fabB 3-oxoacyl-(Acyl-carrier-protein) synthase I in Pseudomonas putida

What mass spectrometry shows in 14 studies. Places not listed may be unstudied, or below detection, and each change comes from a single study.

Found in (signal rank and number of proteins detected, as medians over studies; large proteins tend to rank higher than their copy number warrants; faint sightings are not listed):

- cultured cells — no. 240 of 2000 (14 studies, middle half 200 to 300)

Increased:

- gacA deletion vs parent strain — engineered Pseudomonas putida KT2440 strain 2162 cells — 1.6-fold (n=4)

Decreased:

- acetate-evolved clone vs parental strain, both grown in 100 mM acetate — genome-reduced Pseudomonas putida KT2440 SEM1.4 cells grown on acetate minimal medium — 2.3-fold (n=4)
- gacA E197K and fabB L77P double mutant vs parental strain, both grown in 100 mM acetate — genome-reduced Pseudomonas putida KT2440 SEM1.4 cells grown on acetate minimal medium — 2.3-fold (n=4)